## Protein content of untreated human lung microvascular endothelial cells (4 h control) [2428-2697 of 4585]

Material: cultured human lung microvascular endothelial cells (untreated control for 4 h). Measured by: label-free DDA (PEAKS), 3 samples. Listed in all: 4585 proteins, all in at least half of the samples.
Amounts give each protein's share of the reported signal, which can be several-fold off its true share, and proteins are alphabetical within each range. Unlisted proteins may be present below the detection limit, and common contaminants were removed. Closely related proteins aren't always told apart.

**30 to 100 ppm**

| Gene | Accession | Name |
| --- | --- | --- |
| AAK1 | A0A096LP25 | AP2-associated protein kinase 1 |
| AAMP | C9JEH3 | Angio-associated migratory cell protein |
| AASDHPPT | Q9NRN7 | L-aminoadipate-semialdehyde dehydrogenase-phosphopantetheinyl transferase |
| ABCB8 | Q9NUT2 | Mitochondrial potassium channel ATP-binding subunit |
| ABCD3 | P28288 | ATP-binding cassette sub-family D member 3 |
| ABHD12 | Q8N2K0 | Lysophosphatidylserine lipase ABHD12 |
| ABI1 | Q8IZP0 | Abl interactor 1 |
| ACADS | P16219 | Short-chain specific acyl-CoA dehydrogenase, mitochondrial |
| ACBD3 | Q9H3P7 | Golgi resident protein GCP60 |
| ACOT1 | Q86TX2 | Acyl-coenzyme A thioesterase 1 |
| ADIRF | Q15847 | Adipogenesis regulatory factor |
| AK4 | P27144 | Adenylate kinase 4, mitochondrial |
| AKAP13 | Q12802 | A-kinase anchor protein 13 |
| AKT1 | P31749 | RAC-alpha serine/threonine-protein kinase |
| ALDH16A1 | Q8IZ83 | Aldehyde dehydrogenase family 16 member A1 |
| ALG1 | Q9BT22 | Chitobiosyldiphosphodolichol beta-mannosyltransferase |
| ANKMY2 | Q8IV38 | Ankyrin repeat and MYND domain-containing protein 2 |
| ANKRD13A | Q8IZ07 | Ankyrin repeat domain-containing protein 13A |
| APBA1 | Q02410 | Amyloid-beta A4 precursor protein-binding family A member 1 |
| APPL2 | Q8NEU8 | DCC-interacting protein 13-beta |
| ARAP1 | Q96P48 | Arf-GAP with Rho-GAP domain, ANK repeat and PH domain-containing protein 1 |
| ARFGAP1 | Q8N6T3 | ADP-ribosylation factor GTPase-activating protein 1 |
| ARPC1B | O15143 | Actin-related protein 2/3 complex subunit 1B |
| ATP5MG | O75964 | ATP synthase F(0) complex subunit g, mitochondrial |
| BABAM1 | Q9NWV8 | BRISC and BRCA1-A complex member 1 |
| BACC1 | Q8IXM2 | BPTF-associated chromatin complex component 1 |
| BCCIP | Q9P287 | BRCA2 and CDKN1A-interacting protein |
| C12orf57 | Q99622 | Protein C10 |
| CDK5RAP3 | Q96JB5 | CDK5 regulatory subunit-associated protein 3 |
| CHAMP1 | Q96JM3 | Chromosome alignment-maintaining phosphoprotein 1 |
| CHID1 | Q9BWS9 | Chitinase domain-containing protein 1 |
| CHMP4A | Q9BY43 | Charged multivesicular body protein 4a |
| CHMP5 | Q9NZZ3 | Charged multivesicular body protein 5 |
| CHMP6 | I3L4A1 | Charged multivesicular body protein 6 |
| CHTOP | X6R700 | Chromatin target of PRMT1 protein |
| CIAPIN1 | Q6FI81 | Anamorsin |
| CISD2 | Q8N5K1 | CDGSH iron-sulfur domain-containing protein 2 |
| CLDN5 | O00501 | Claudin-5 |
| CNTNAP1 | P78357 | Contactin-associated protein 1 |
| COX20 | Q5RI15 | Cytochrome c oxidase assembly protein COX20, mitochondrial |
| CPSF7 | Q8N684 | Cleavage and polyadenylation specificity factor subunit 7 |
| CRELD2 | Q6UXH1 | Protein disulfide isomerase CRELD2 |
| CTSZ | A0A7P0T989 | Cathepsin X |
| CUL2 | Q13617 | Cullin-2 |
| CUL5 | Q93034 | Cullin-5 |
| CYBC1 | Q9BQA9 | Cytochrome b-245 chaperone 1 |
| CYP51A1 | Q16850 | Lanosterol 14-alpha demethylase |
| CYRIB | Q9NUQ9 | CYFIP-related Rac1 interactor B |
| DAG1 | Q14118 | Dystroglycan 1 |
| DCTD | D6RBJ9 | Deoxycytidylate deaminase |
| DCTPP1 | Q9H773 | dCTP pyrophosphatase 1 |
| DCXR | Q7Z4W1 | L-xylulose reductase |
| DENND4C | Q5VZ89 | DENN domain-containing protein 4C |
| DHCR24 | Q15392 | Delta(24)-sterol reductase |
| DHX29 | A0A087WYN9 | ATP-dependent RNA helicase DHX29 |
| DHX30 | Q7L2E3 | ATP-dependent RNA helicase DHX30 |
| DLG1 | A0A590UJ08 | Disks large homolog 1 |
| DNAJC2 | Q99543 | DnaJ homolog subfamily C member 2 |
| DNAJC9 | Q8WXX5 | DnaJ homolog subfamily C member 9 |
| DNASE2 | O00115 | Deoxyribonuclease-2-alpha |
| DNPH1 | H0Y8X4 | 2'-deoxynucleoside 5'-phosphate N-hydrolase 1 |
| DOCK7 | Q96N67 | Dedicator of cytokinesis protein 7 |
| DYNLT3 | P51808 | Dynein light chain Tctex-type 3 |
| EEF1E1 | O43324 | Eukaryotic translation elongation factor 1 epsilon-1 |
| EFL1 | Q7Z2Z2 | Elongation factor-like GTPase 1 |
| EIF2B3 | Q9NR50 | Translation initiation factor eIF2B subunit gamma |
| EMC8 | O43402 | ER membrane protein complex subunit 8 |
| EMG1 | Q92979 | Ribosomal RNA small subunit methyltransferase NEP1 |
| EML1 | O00423 | Echinoderm microtubule-associated protein-like 1 |
| EPG5 | Q9HCE0 | Ectopic P granules protein 5 homolog |
| EPS8 | A0A2R8YE63 | Epidermal growth factor receptor kinase substrate 8 |
| ERG | P11308 | Transcriptional regulator ERG |
| ERGIC2 | A0A087WU02 | Endoplasmic reticulum-Golgi intermediate compartment protein 2 |
| EXOC6B | Q9Y2D4 | Exocyst complex component 6B |
| EXOC7 | Q9UPT5 | Exocyst complex component 7 |
| EXOSC6 | Q5RKV6 | Exosome complex component MTR3 |
| EXOSC9 | Q06265 | Exosome complex component RRP45 |
| FADS2 | O95864 | Acyl-CoA 6-desaturase |
| FAF1 | Q9UNN5 | FAS-associated factor 1 |
| FAM107B | Q9H098 | Protein FAM107B |
| FDFT1 | P37268 | Squalene synthase |
| FHIP2A | Q5W0V3 | FHF complex subunit HOOK interacting protein 2A |
| FIG4 | A0A6Q8PHH5 | Polyphosphoinositide phosphatase |
| FKBP2 | A0A494C1N0 | Peptidylprolyl isomerase |
| FNBP1L | Q5T0N5 | Formin-binding protein 1-like |
| FNTA | P49354 | Protein farnesyltransferase/geranylgeranyltransferase type-1 subunit alpha |
| FTSJ3 | Q8IY81 | pre-rRNA 2'-O-ribose RNA methyltransferase FTSJ3 |
| GALK2 | Q01415 | N-acetylgalactosamine kinase |
| GATAD2A | Q86YP4 | Transcriptional repressor p66-alpha |
| GATD1 | Q8NB37 | Glutamine amidotransferase-like class 1 domain-containing protein 1 |
| GIT1 | Q9Y2X7 | ARF GTPase-activating protein GIT1 |
| GLRX | P35754 | Glutaredoxin-1 |
| GLTP | F5H0U5 | Glycolipid transfer protein |
| GMDS | O60547 | GDP-mannose 4,6 dehydratase |
| GMPPA | Q96IJ6 | Mannose-1-phosphate guanylyltransferase regulatory subunit alpha |
| GOLGA5 | Q8TBA6 | Golgin subfamily A member 5 |
| GRK5 | P34947 | G protein-coupled receptor kinase 5 |
| GRSF1 | H0Y8R1 | G-rich sequence factor 1 |
| GRWD1 | Q9BQ67 | Glutamate-rich WD repeat-containing protein 1 |
| GSK3A | P49840 | Glycogen synthase kinase-3 alpha |
| GTF2F1 | P35269 | General transcription factor IIF subunit 1 |
| HCCS | P53701 | Holocytochrome c-type synthase |
| HDAC7 | J3KPH8 | Histone deacetylase |
| HEATR3 | Q7Z4Q2 | HEAT repeat-containing protein 3 |
| HMGCL | P35914 | Hydroxymethylglutaryl-CoA lyase, mitochondrial |
| HNRNPD | Q14103 | Heterogeneous nuclear ribonucleoprotein D0 |
| HSP90AB4P | Q58FF6 | Putative heat shock protein HSP 90-beta 4 |
| HTT | P42858 | Huntingtin |
| ISOC2 | Q96AB3 | Isochorismatase domain-containing protein 2 |
| ITGA2 | P17301 | Integrin alpha-2 |
| ITSN1 | Q15811 | Intersectin-1 |
| JCAD | Q9P266 | Junctional cadherin 5-associated protein |
| KDM3B | Q7LBC6 | Lysine-specific demethylase 3B |
| KPNA1 | P52294 | Importin subunit alpha-5 |
| KYAT3 | Q6YP21 | Kynurenine--oxoglutarate transaminase 3 |
| LAMTOR3 | Q9UHA4 | Ragulator complex protein LAMTOR3 |
| LEMD2 | Q8NC56 | LEM domain-containing protein 2 |
| LEMD3 | Q9Y2U8 | Inner nuclear membrane protein Man1 |
| LPP | Q93052 | Lipoma-preferred partner |
| LRRC40 | Q9H9A6 | Leucine-rich repeat-containing protein 40 |
| LXN | Q9BS40 | Latexin |
| MADD | Q8WXG6 | MAP kinase-activating death domain protein |
| MAOA | P21397 | Amine oxidase [flavin-containing] A |
| MCFD2 | Q8NI22 | Multiple coagulation factor deficiency protein 2 |
| MCRIP1 | I3L2L5 | Mapk-regulated corepressor-interacting protein 1 |
| MED15 | G3V1P5 | Mediator of RNA polymerase II transcription subunit 15 |
| MICAL2 | O94851 | [F-actin]-monooxygenase MICAL2 |
| MINPP1 | Q9UNW1 | Multiple inositol polyphosphate phosphatase 1 |
| MMP2 | P08253 | 72 kDa type IV collagenase |
| MMRN1 | Q13201 | Multimerin-1 |
| MPZL1 | O95297 | Myelin protein zero-like protein 1 |
| MRI1 | Q9BV20 | Methylthioribose-1-phosphate isomerase |
| MROH1 | E9PHY8 | Maestro heat-like repeat-containing protein family member 1 |
| MRPL22 | J3KQY1 | 39S ribosomal protein L22, mitochondrial |
| MRPL32 | Q9BYC8 | Large ribosomal subunit protein bL32m |
| MRPL45 | A0A087X2D5 | 39S ribosomal protein L45, mitochondrial |
| MRPS23 | Q9Y3D9 | Small ribosomal subunit protein mS23 |
| MRPS30 | Q9NP92 | Large ribosomal subunit protein mL65 |
| MTMR6 | Q9Y217 | Phosphatidylinositol-3,5-bisphosphate 3-phosphatase MTMR6 |
| MTOR | P42345 | Serine/threonine-protein kinase mTOR |
| MTX1 | Q13505 | Metaxin-1 |
| MYLK | Q15746 | Myosin light chain kinase, smooth muscle |
| NAPRT | Q6XQN6 | Nicotinate phosphoribosyltransferase |
| NCK1 | P16333 | SH2/SH3 adapter protein NCK1 |
| NDUFS5 | O43920 | NADH dehydrogenase [ubiquinone] iron-sulfur protein 5 |
| NDUFS7 | O75251 | NADH dehydrogenase [ubiquinone] iron-sulfur protein 7, mitochondrial |
| NEK9 | Q8TD19 | Serine/threonine-protein kinase Nek9 |
| NFS1 | Q9Y697 | Cysteine desulfurase |
| NHLRC2 | Q8NBF2 | NHL repeat-containing protein 2 |
| NIT2 | Q9NQR4 | Omega-amidase NIT2 |
| NME3 | Q13232 | Nucleoside diphosphate kinase 3 |
| NME4 | Q4TT34 | Nucleoside diphosphate kinase |
| NNT | Q13423 | NAD(P) transhydrogenase, mitochondrial |
| NOL11 | Q9H8H0 | Nucleolar protein 11 |
| NTMT1 | Q9BV86 | N-terminal Xaa-Pro-Lys N-methyltransferase 1 |
| NUDT1 | P36639 | Oxidized purine nucleoside triphosphate hydrolase |
| NUDT9 | Q9BW91 | ADP-ribose pyrophosphatase, mitochondrial |
| NUP35 | Q8NFH5 | Nucleoporin NUP35 |
| NUP43 | Q8NFH3 | Nucleoporin Nup43 |
| NUP50 | Q9UKX7 | Nuclear pore complex protein Nup50 |
| OCRL | Q01968 | Inositol polyphosphate 5-phosphatase OCRL |
| ODR4 | Q5SWX8 | Protein odr-4 homolog |
| OGFR | Q9NZT2 | Opioid growth factor receptor |
| OSBPL3 | Q9H4L5 | Oxysterol-binding protein-related protein 3 |
| OTULIN | Q96BN8 | Ubiquitin thioesterase otulin |
| PABPN1 | Q86U42 | Polyadenylate-binding protein 2 |
| PBXIP1 | Q96AQ6 | Pre-B-cell leukemia transcription factor-interacting protein 1 |
| PCCB | E7EX59 | Propionyl-CoA carboxylase beta chain, mitochondrial |
| PCDH1 | Q08174 | Protocadherin-1 |
| PCK2 | Q16822 | Phosphoenolpyruvate carboxykinase [GTP], mitochondrial |
| PDLIM3 | A0A087WYF8 | PDZ and LIM domain protein 3 |
| PES1 | B5MCF9 | Pescadillo homolog |
| PEX5 | B4E0T2 | Peroxisomal targeting signal 1 receptor |
| PHAX | Q9H814 | Phosphorylated adapter RNA export protein |
| PHLDB1 | Q86UU1 | Pleckstrin homology-like domain family B member 1 |
| PIK3R1 | P27986 | Phosphatidylinositol 3-kinase regulatory subunit alpha |
| PIK3R4 | Q99570 | Phosphoinositide 3-kinase regulatory subunit 4 |
| PIP4K2A | P48426 | Phosphatidylinositol 5-phosphate 4-kinase type-2 alpha |
| PMM2 | H3BV55 | Phosphomannomutase |
| PMVK | Q15126 | Phosphomevalonate kinase |
| POFUT2 | Q9Y2G5 | GDP-fucose protein O-fucosyltransferase 2 |
| POLR1C | O15160 | DNA-directed RNA polymerases I and III subunit RPAC1 |
| PPAN-P2RY11 | A0A0B4J1V8 | HCG2039996 |
| PPFIA1 | Q13136 | Liprin-alpha-1 |
| PPM1A | P35813 | Protein phosphatase 1A |
| PPME1 | Q9Y570 | Protein phosphatase methylesterase 1 |
| PPOX | P50336 | Protoporphyrinogen oxidase |
| PPP1R14B | Q96C90 | Protein phosphatase 1 regulatory subunit 14B |
| PPP1R9B | Q96SB3 | Neurabin-2 |
| PPP4R2 | Q9NY27 | Serine/threonine-protein phosphatase 4 regulatory subunit 2 |
| PRKCD | Q05655 | Protein kinase C delta type |
| PRPSAP1 | Q14558 | Phosphoribosyl pyrophosphate synthase-associated protein 1 |
| PRPSAP2 | O60256 | Phosphoribosyl pyrophosphate synthase-associated protein 2 |
| PRRC2B | Q5JSZ5 | Protein PRRC2B |
| PSAT1 | Q9Y617 | Phosphoserine aminotransferase |
| PTDSS1 | P48651 | Phosphatidylserine synthase 1 |
| PTPN14 | Q15678 | Tyrosine-protein phosphatase non-receptor type 14 |
| QDPR | P09417 | Dihydropteridine reductase |
| QTRT1 | Q9BXR0 | Queuine tRNA-ribosyltransferase catalytic subunit 1 |
| RAB34 | Q9BZG1 | Ras-related protein Rab-34 |
| RAB9A | P51151 | Ras-related protein Rab-9A |
| RABGAP1 | Q9Y3P9 | Rab GTPase-activating protein 1 |
| RASA3 | Q14644 | Ras GTPase-activating protein 3 |
| RB1 | P06400 | Retinoblastoma-associated protein |
| RBM17 | Q96I25 | Splicing factor 45 |
| RBM26 | Q5T8P6 | RNA-binding protein 26 |
| RBPMS | B4E3T4 | HCG2043421, isoform CRA_c |
| RDH14 | Q9HBH5 | Retinol dehydrogenase 14 |
| RFC4 | P35249 | Replication factor C subunit 4 |
| RHOB | P62745 | Rho-related GTP-binding protein RhoB |
| RIGI | O95786 | Antiviral innate immune response receptor RIG-I |
| RPS4Y1 | C9JEH7 | 40S ribosomal protein S4, Y isoform 1 |
| RRAGA | Q7L523 | Ras-related GTP-binding protein A |
| RRP7A | Q9Y3A4 | Ribosomal RNA-processing protein 7 homolog A |
| RTF1 | Q92541 | RNA polymerase-associated protein RTF1 homolog |
| SASH1 | O94885 | SAM and SH3 domain-containing protein 1 |
| SCD | O00767 | Stearoyl-CoA desaturase |
| SEC24A | O95486 | Protein transport protein Sec24A |
| SELENOO | A0A087X0Q9 | Selenoprotein O |
| SGTB | Q96EQ0 | Small glutamine-rich tetratricopeptide repeat-containing protein beta |
| SLC2A1 | P11166 | Solute carrier family 2, facilitated glucose transporter member 1 |
| SLC4A1AP | Q9BWU0 | Kanadaptin |
| SMPD4 | Q9NXE4 | Sphingomyelin phosphodiesterase 4 |
| SMU1 | Q2TAY7 | WD40 repeat-containing protein SMU1 |
| SMURF2 | Q9HAU4 | E3 ubiquitin-protein ligase SMURF2 |
| SNRK | Q9NRH2 | SNF-related serine/threonine-protein kinase |
| SON | P18583 | Protein SON |
| STAU2 | Q9NUL3 | Double-stranded RNA-binding protein Staufen homolog 2 |
| STXBP2 | Q15833 | Syntaxin-binding protein 2 |
| SUPT5H | O00267 | Transcription elongation factor SPT5 |
| SURF6 | O75683 | Surfeit locus protein 6 |
| SYMPK | Q92797 | Symplekin |
| SYNJ1 | J3KQV8 | Phosphoinositide 5-phosphatase |
| TBC1D2B | Q9UPU7 | TBC1 domain family member 2B |
| TBC1D9B | Q66K14 | TBC1 domain family member 9B |
| TBCE | Q15813 | Tubulin-specific chaperone E |
| TCOF1 | Q13428 | Treacle protein |
| TFG | A0A6Q8PF40 | Protein TFG |
| TGFBR2 | P37173 | TGF-beta receptor type-2 |
| TGOLN2 | O43493 | Trans-Golgi network integral membrane protein 2 |
| THBD | P07204 | Thrombomodulin |
| TIMM8A | O60220 | Mitochondrial import inner membrane translocase subunit Tim8 A |
| TMED1 | Q13445 | Transmembrane emp24 domain-containing protein 1 |
| TMEM33 | P57088 | Transmembrane protein 33 |
| TMF1 | P82094 | TATA element modulatory factor |
| TOR1AIP2 | Q8NFQ8 | Torsin-1A-interacting protein 2 |
| TPM1 | Q6ZN40 | Tropomyosin 1 (Alpha), isoform CRA_f |
| TPRKB | Q9Y3C4 | EKC/KEOPS complex subunit TPRKB |
| TRAPPC1 | Q9Y5R8 | Trafficking protein particle complex subunit 1 |
| TRAPPC11 | Q7Z392 | Trafficking protein particle complex subunit 11 |
| TRIM21 | P19474 | E3 ubiquitin-protein ligase TRIM21 |
| TRIM65 | Q6PJ69 | E3 ubiquitin-protein ligase TRIM65 |
| TSFM | P43897 | Elongation factor Ts, mitochondrial |
| TTC19 | Q6DKK2 | Tetratricopeptide repeat protein 19, mitochondrial |
| TTC38 | Q5R3I4 | Tetratricopeptide repeat protein 38 |
| TTN | Q8WZ42 | Titin |
| TUBGCP3 | Q96CW5 | Gamma-tubulin complex component 3 |
| UBE2G1 | P62253 | Ubiquitin-conjugating enzyme E2 G1 |
| UBL4A | P11441 | Ubiquitin-like protein 4A |
| VBP1 | P61758 | Prefoldin subunit 3 |
| VPS28 | Q9UK41 | Vacuolar protein sorting-associated protein 28 homolog |
| VPS33A | Q96AX1 | Vacuolar protein sorting-associated protein 33A |
| WDR36 | Q8NI36 | WD repeat-containing protein 36 |
| WNK1 | Q9H4A3 | Serine/threonine-protein kinase WNK1 |
| XPO5 | Q9HAV4 | Exportin-5 |
| XRCC4 | Q13426 | DNA repair protein XRCC4 |
| XRN1 | Q8IZH2 | 5'-3' exoribonuclease 1 |
| ZNF185 | O15231 | Zinc finger protein 185 |
| ZNF326 | Q5BKZ1 | DBIRD complex subunit ZNF326 |
| ZNF598 | Q86UK7 | E3 ubiquitin-protein ligase ZNF598 |